PF3D7_0718100, Exported serine/threonine protein kinase in Plasmodium falciparum

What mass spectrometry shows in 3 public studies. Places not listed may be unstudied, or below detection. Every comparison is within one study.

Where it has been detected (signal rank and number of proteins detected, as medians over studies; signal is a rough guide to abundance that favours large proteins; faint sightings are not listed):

gametocytes	rank 1900 of 4300 (1 study)
asexual blood stage (Plasmodium falciparum with Homo sapiens)	rank 2500 of 5900 (1 study)
cultured cells	rank 2500 of 3900 (2 studies, 2400 to 2500)

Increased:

GID2 knockout vs wild type, in Plasmodium falciparum parasites in cultured human red blood cells, whole cell lysate: 1.8-fold (n=5)

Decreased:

DPL deletion vs wild type, day 6, in Plasmodium falciparum IGP2 gametocytes in cultured human red blood cells: 1.7-fold (n=4)
DPL deletion vs wild type, day 9, in Plasmodium falciparum IGP2 gametocytes in cultured human red blood cells: 1.8-fold (n=4)
DPL deletion vs wild type, day 12, in Plasmodium falciparum IGP2 gametocytes in cultured human red blood cells: 2.5-fold (n=4)